== APZ42_015493 60S ribosomal protein L13 in Daphnia magna ==

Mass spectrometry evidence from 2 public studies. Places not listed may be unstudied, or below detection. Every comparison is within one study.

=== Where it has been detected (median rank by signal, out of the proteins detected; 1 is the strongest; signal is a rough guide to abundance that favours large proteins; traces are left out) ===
gut; rank 45 of 5000 (1 study)
whole body; rank 93 of 4400 (1 study)
whole organism; rank 120 of 2300 (1 study)